# BT_3347 – Quinoprotein amine dehydrogenase in Bacteroides thetaiotaomicron

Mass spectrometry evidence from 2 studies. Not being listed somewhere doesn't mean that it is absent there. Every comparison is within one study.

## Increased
* whole cells of Bacteroides thetaiotaomicron VPI-5482; rokA (glucokinase) deletion vs wild type: quantified only in Δglk (n=5)
* whole cells of Bacteroides thetaiotaomicron VPI-5482; rokA deletion in ppGpp0 background vs ppGpp0 alone: quantified only in Δglk ppGpp0 (n=6)

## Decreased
* outer membrane vesicles from cultures of Bacteroides thetaiotaomicron VPI-5482; glucose-6-phosphate dehydrogenase (BT1221) deletion vs wild type: quantified only in wild type (n=5)